Compounds identified in avocado fruit (Persea americana)

Avocado fruit was extracted and analysed by untargeted liquid chromatography–tandem mass spectrometry as part of a reference survey of foods. Compounds were named by matching fragment spectra to reference libraries.

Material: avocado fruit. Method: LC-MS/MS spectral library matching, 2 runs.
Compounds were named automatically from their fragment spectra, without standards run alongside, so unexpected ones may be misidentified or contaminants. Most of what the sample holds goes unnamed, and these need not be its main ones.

compound,runs seen in
N6-Succinyladenosine,2/2
Phenylalanine,2/2
Tryptophan,2/2
Tyrosine,2/2
Adenine,1/2
Pantothenic acid,1/2
Riboflavin,1/2

The vitamins pantothenic acid (B5) and riboflavin (B2) were matched alongside free aromatic amino acids. N6-Succinyladenosine is the dephosphorylated form of adenylosuccinate, an intermediate of purine nucleotide synthesis.